## PA0876 – Probable transcriptional regulator in Pseudomonas aeruginosa [Q9I569]

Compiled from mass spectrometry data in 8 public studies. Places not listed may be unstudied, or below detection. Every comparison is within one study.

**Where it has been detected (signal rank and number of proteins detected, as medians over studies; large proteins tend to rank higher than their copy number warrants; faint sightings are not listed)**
  cultured cells (Pseudomonas aeruginosa with Pseudomonas phage WCHPA-P1) [#1700 of 3400 (1 study)]
  cultured cells [#2000 of 3800 (5 studies, 1600 to 2200)]
  cultured cells (Pseudomonas aeruginosa with Pseudomonas phage phiKZ) [#1800 of 3000 (2 studies, 1400 to 2300)]

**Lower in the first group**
  Pseudomonas aeruginosa clinical isolate LESB58 grown in cation-adjusted Mueller-Hinton broth; carbenicillin (4 h) vs untreated 4 h control: 2.5x (n=4)